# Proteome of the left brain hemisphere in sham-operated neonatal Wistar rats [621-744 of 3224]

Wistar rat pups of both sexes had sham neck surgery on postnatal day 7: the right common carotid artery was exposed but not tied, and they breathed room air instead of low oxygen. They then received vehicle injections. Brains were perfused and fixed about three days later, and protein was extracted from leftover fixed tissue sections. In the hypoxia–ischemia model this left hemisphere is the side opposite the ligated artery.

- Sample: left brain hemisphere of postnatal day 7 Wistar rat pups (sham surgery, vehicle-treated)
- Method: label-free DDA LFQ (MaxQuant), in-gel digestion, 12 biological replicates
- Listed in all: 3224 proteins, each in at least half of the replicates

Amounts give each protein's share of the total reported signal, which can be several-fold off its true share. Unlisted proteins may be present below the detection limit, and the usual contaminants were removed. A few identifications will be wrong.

Rank	Id	Protein id	Amount (ppm)	Found in
621	Psma6	P60901	270	12/12
622	NP_001100466.1	NP_001100466.1	270	12/12
623	C3	P01026	270	12/12
624	XP_017455111.1	XP_017455111.1	270	12/12
625	Itsn1	Q9WVE9	270	12/12
626	NP_598251.1	NP_598251.1	270	12/12
627	NP_001101322.2	NP_001101322.2	270	12/12
628	Pdxk	O35331	270	12/12
629	Por	P00388	270	12/12
630	NP_001258293.1	NP_001258293.1	260	12/12
631	NP_037051.2	NP_037051.2	260	12/12
632	Ppid	Q6DGG0	260	12/12
633	XP_038953380.1	XP_038953380.1	260	12/12
634	Caskin1	Q8VHK2	260	12/12
635	NP_001032855.2	NP_001032855.2	260	12/12
636	Sod1	P07632	260	12/12
637	XP_006236896.1	XP_006236896.1	260	12/12
638	Eif4h	Q5XI72	260	12/12
639	NP_942071.2	NP_942071.2	260	12/12
640	NP_001094328.1	NP_001094328.1	260	12/12
641	NP_001101367.1	NP_001101367.1	260	12/12
642	Acad9	B1WC61	260	12/12
643	Aldh6a1	Q02253	260	12/12
644	Hint1	P62959	260	12/12
645	Dlg4	P31016	260	12/12
646	Celf2	Q792H5	260	12/12
647	Nln	P42676	260	12/12
648	Gstp1	P04906	260	12/12
649	XP_006228382.1	XP_006228382.1	250	12/12
650	Acaa1a/Acaa1b	P21775	250	12/12
651	Dlg3	Q62936	250	12/12
652	XP_006255469.1	XP_006255469.1	250	12/12
653	Marcksl1	Q9EPH2	250	12/12
654	Crip2	P36201	250	12/12
655	Csde1	P18395	250	12/12
656	Acsbg1	Q924N5	250	12/12
657	Phyhipl	Q6AYN4	250	12/12
658	Nlgn3	Q62889	250	12/12
659	NP_001100399.1	NP_001100399.1	250	12/12
660	Kars1	Q5XIM7	250	12/12
661	Idh2	P56574	250	12/12
662	Fdps	P05369	250	12/12
663	XP_008757319.2	XP_008757319.2	250	12/12
664	Rps9	P29314	250	12/12
665	Lhpp	Q5I0D5	250	12/12
666	Prune1	Q6AYG3	250	12/12
667	XP_006242481.1	XP_006242481.1	250	12/12
668	XP_038965579.1	XP_038965579.1	250	12/12
669	Dlg2	Q63622	250	12/12
670	Eef1b2	A6IPG1	240	12/12
671	Ntm	Q62718	240	12/12
672	Prpf19	Q9JMJ4	240	12/12
673	Pip4k2b	O88377	240	12/12
674	Cttn	Q66HL2	240	12/12
675	XP_017446220.1	XP_017446220.1	240	12/12
676	XP_038966902.1	XP_038966902.1	240	12/12
677	XP_038938995.1	XP_038938995.1	240	12/12
678	Rpl12	P23358	240	12/12
679	NP_001359065.1	NP_001359065.1	240	12/12
680	Eif5a	Q3T1J1	240	12/12
681	Cox4i1	P10888	240	12/12
682	Strap	Q5XIG8	240	12/12
683	Adh5	P12711	240	12/12
684	Pnp	P85973	240	12/12
685	XP_017455191.1	XP_017455191.1	240	12/12
686	NP_942033.2	NP_942033.2	240	12/12
687	Npm1	P13084	240	12/12
688	Atp5pd	P31399	240	12/12
689	XP_038953284.1	XP_038953284.1	240	12/12
690	Gnai1	P10824	240	12/12
691	XP_003751615.1	XP_003751615.1	240	12/12
692	Rps11	P62282	240	12/12
693	XP_003751931.2	XP_003751931.2	240	12/12
694	Cbr1	P47727	240	12/12
695	XP_006253115.1	XP_006253115.1	240	12/12
696	XP_038939618.1	XP_038939618.1	240	11/12
697	Syp	P07825	230	12/12
698	Slc4a4	Q9JI66	230	12/12
699	Slc25a22	A0A0G2K5L2	230	12/12
700	Ctbp1	Q9Z2F5	230	12/12
701	XP_006234383.1	XP_006234383.1	230	12/12
702	Trap1	Q5XHZ0	230	12/12
703	Nap1l1	Q9Z2G8	230	12/12
704	NP_001100206.2	NP_001100206.2	230	12/12
705	Ogt	P56558	230	12/12
706	Slc6a11	P31647	230	12/12
707	Hgs	Q9JJ50	230	12/12
708	Akap12	Q5QD51	230	12/12
709	NP_001008302.1	NP_001008302.1	230	12/12
710	XP_038935383.1	XP_038935383.1	230	12/12
711	XP_017450904.1	XP_017450904.1	230	12/12
712	Ndufs2	Q641Y2	230	12/12
713	XP_038948821.1	XP_038948821.1	230	12/12
714	Hnrnpdl	Q3SWU3	230	12/12
715	Kif5b	Q2PQA9	230	12/12
716	Actn1	Q9Z1P2	230	12/12
717	Cspg5	Q9ERQ6	230	12/12
718	XP_038957817.1	XP_038957817.1	230	12/12
719	Qars1	Q66H61	230	12/12
720	Pdcd6ip	Q9QZA2	230	12/12
721	Gsk3a	P18265	230	12/12
722	Prpsap2	O08618	230	12/12
723	Sncb	Q63754	230	12/12
724	Rnpep	O09175	230	12/12
725	Glg1	Q62638	220	12/12
726	Apba1	O35430	220	12/12
727	XP_038934825.1	XP_038934825.1	220	12/12
728	NP_001166900.1	NP_001166900.1	220	12/12
729	XP_006251630.1	XP_006251630.1	220	12/12
730	XP_038964130.1	XP_038964130.1	220	12/12
731	NP_001123975.1	NP_001123975.1	220	12/12
732	NP_001029335.1	NP_001029335.1	220	12/12
733	XP_017451323.1	XP_017451323.1	220	12/12
734	Gpsm1	Q9R080	220	12/12
735	Rps19	P17074	220	12/12
736	XP_038947114.1	XP_038947114.1	220	12/12
737	XP_038967529.1	XP_038967529.1	220	12/12
738	Eif3d	Q6AYK8	220	12/12
739	Lsamp	Q62813	220	12/12
740	Erp29	P52555	220	12/12
741	Rph3a	P47709	220	12/12
742	Paics	P51583	220	12/12
743	Eif2s3	P81795	220	12/12
744	Sh3glb2	Q5PPJ9	220	12/12